Putative gag-pol protein (gag-pol), Mus musculus [Q1W5W7]

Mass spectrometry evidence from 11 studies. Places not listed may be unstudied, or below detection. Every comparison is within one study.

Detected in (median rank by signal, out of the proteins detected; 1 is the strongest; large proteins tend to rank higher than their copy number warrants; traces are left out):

- blood progenitor cells [rank 1500 of 8300 (1 study)]
- posterior presomitic mesoderm [rank 1600 of 7400 (1 study)]
- hepatoma cells [rank 1800 of 8600 (1 study)]
- anterior presomitic mesoderm [rank 1900 of 7500 (1 study)]
- B cells [rank 1900 of 7500 (1 study)]
- fibroblasts [rank 2100 of 7900 (1 study)]
- head [rank 1900 of 5800 (1 study)]
- somites [rank 2300 of 7500 (1 study)]
- embryo [rank 2000 of 5700 (1 study)]
- sperm [rank 2200 of 4200 (1 study)]
- thalamus [rank 5100 of 8800 (1 study)]

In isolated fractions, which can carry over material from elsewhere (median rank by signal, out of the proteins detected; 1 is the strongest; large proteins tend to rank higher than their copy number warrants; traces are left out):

- primary myoblasts, cytoplasm [rank 970 of 3800 (1 study)]

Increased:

- mouse embryonic stem cell-derived gastruloids | 96 h vs 0 h | 1.8x (n=3)
- mouse embryonic stem cell-derived gastruloids | 120 h vs 0 h | quantified only in 120 h (n=3)
- mouse embryonic stem cell-derived gastruloids | 72 h vs 0 h | 1.7x (n=3)
- quiescent primary lung fibroblasts from mice, grown to confluence in culture | 450 mOsm/l medium vs 350 mOsm/l control, both at 37 °C | 1.4x (n=2)

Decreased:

- quiescent primary lung fibroblasts from mice, grown to confluence in culture | 32 °C vs 37 °C, both in 350 mOsm/l medium | 1.9x (n=2)

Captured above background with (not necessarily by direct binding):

- anti-KLF5 and control IgG immunoprecipitations from mouse trophoblast stem cells | KLF5 antibody pull-down vs IgG control | 3x (n=3)